**Long-chain triglyceride ketogenic diet versus control diet: acylcarnitines in WM3311 melanoma xenografts in mice**

WM3311 human melanoma xenografts were grown in immunocompromised mice fed a control diet or a ketogenic diet based on long-chain triglycerides. This diet is very high in fat and low in carbohydrate. Tumors were analysed with a targeted acylcarnitine assay.

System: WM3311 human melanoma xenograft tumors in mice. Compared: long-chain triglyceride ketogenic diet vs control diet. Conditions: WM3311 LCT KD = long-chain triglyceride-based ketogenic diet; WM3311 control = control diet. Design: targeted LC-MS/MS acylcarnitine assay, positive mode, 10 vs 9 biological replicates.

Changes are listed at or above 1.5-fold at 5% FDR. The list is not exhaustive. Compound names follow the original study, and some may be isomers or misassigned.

Of 28 compounds compared, 7 were higher and 1 lower in “WM3311 LCT KD” than in “WM3311 control”.

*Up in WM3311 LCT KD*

| compound | fold |
| --- | --- |
| CAR 4:0;OH | 2.7-fold |
| CAR 12:0;OH | 1.9-fold |
| CAR 16:0;OH | 1.8-fold |
| CAR 18:0 | 1.7-fold |
| CAR 18:0;OH | 1.6-fold |
| Hydroxyoctadecenoic acid | 1.6-fold |
| CAR 16:1;OH | 1.6-fold |

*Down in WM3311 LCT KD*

| compound | fold |
| --- | --- |
| Isobutyrylcarnitine | 1.8-fold |

Besides hydroxybutyrylcarnitine (CAR 4:0;OH), the increases are mainly in hydroxylated long-chain acylcarnitines (CAR 12:0;OH, 16:0;OH, 16:1;OH and 18:0;OH). 3-Hydroxyacyl intermediates of this kind accumulate when fatty acid beta-oxidation flux is high. The samples include mouse stroma and blood, and replicate-to-replicate variation in this comparison is considerable.